# Mus musculus Slc26a6 Solute carrier family 26 member 6 [Q8CIW6]

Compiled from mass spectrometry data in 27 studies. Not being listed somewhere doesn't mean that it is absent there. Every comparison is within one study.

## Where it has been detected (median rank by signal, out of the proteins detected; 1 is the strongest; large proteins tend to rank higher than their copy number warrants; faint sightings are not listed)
small intestine epithelium | rank 1900 of 4900 (1 study)
intestine | rank 2300 of 6200 (2 studies, 1700 to 2900)
small intestine | rank 2300 of 6000 (2 studies, 2100 to 2600)
jejunum | rank 3000 of 7600 (2 studies, 2400 to 3600)
ileum | rank 2700 of 6100 (1 study)
full-grown oocytes | rank 2100 of 3400 (1 study)
kidney | rank 3300 of 6300 (4 studies, 3200 to 4400)
kidney tubules | rank 3400 of 6100 (2 studies, 3300 to 3600)
hippocampal neurons | rank 4000 of 8000 (1 study)
brain | rank 4900 of 11000 (1 study)
pancreas | rank 4300 of 7400 (2 studies)
liver | rank 5300 of 9600 (2 studies, 5100 to 5400)
cerebral cortex | rank 4700 of 7100 (2 studies, 4500 to 4900)
striatum | rank 6000 of 8800 (1 study)

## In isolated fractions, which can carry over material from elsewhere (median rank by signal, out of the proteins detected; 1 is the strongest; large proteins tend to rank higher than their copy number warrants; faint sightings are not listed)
intestine, integral membranes | rank 250 of 1900 (1 study)

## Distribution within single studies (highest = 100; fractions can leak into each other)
kidney 100, brain 54, liver 40

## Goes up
mouse small intestinal organoids grown in culture | hymeglusin vs untreated control | 2.1x (n=3)
mini-gut organoids grown from mouse Lgr5+ intestinal stem cells in Matrigel | differentiated enterocyte-like state (Wnt inhibition with IWP-2) vs crypt-like state (Wnt stimulation with CHIR99021) | 120x (n=3)
mini-gut organoids grown in Matrigel from mouse Lgr5+ intestinal stem cells | differentiated (Wnt inhibition, IWP-2) vs crypt-like (Wnt stimulation, CHIR99021) | 120x (n=3)
small intestinal crypts of young mice | dietary restriction vs ad libitum feeding | 1.6x (n=4)

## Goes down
liver of mice | CDAHFD vs regular chow | 1.5x (n=6)
pancreas of mice | cerulein-induced acute pancreatitis vs sham | 2.4x (n=6)

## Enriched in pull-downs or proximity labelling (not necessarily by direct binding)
biotinylated proteins captured from hippocampal CA1 pyramidal neurons of mice | PSD95 intrabody-TurboID vs control TurboID, wild-type mice, 6 months | 2.4x (n=4)

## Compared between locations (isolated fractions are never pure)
Mus musculus | kidney vs brain | 1.8x higher (n=2)
Mus musculus | liver vs brain | 1.4x lower (n=2)

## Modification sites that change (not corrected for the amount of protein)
S43 phosphorylation (A0A087WSC0): quiescent primary lung fibroblasts from mice, grown to confluence in culture | 450 mOsm/l medium vs 350 mOsm/l control, both at 37 °C | 1.4x higher (n=2)
S43 phosphorylation (A0A087WSC0): quiescent primary lung fibroblasts from mice, grown to confluence in culture | 32 °C vs 37 °C, both in 350 mOsm/l medium | 1.6x higher (n=2)
S751 phosphorylation (Q8CIW6): mouse 3T3-L1 adipocytes differentiated in culture | dexamethasone vs untreated, both insulin-stimulated | 2.9x lower (n=4)
S751 phosphorylation (Q8CIW6): mouse 3T3-L1 adipocytes differentiated in culture | dexamethasone vs untreated, both unstimulated | 3.5x lower (n=4)
S751 phosphorylation (Q8CIW6): mouse 3T3-L1 adipocytes differentiated in culture | TNF vs untreated, both unstimulated | 1.9x lower (n=4)
S751 phosphorylation (Q8CIW6): liver of mice | long-acting glucagon analogue vs vehicle, chow diet | 2.3x lower (n=4)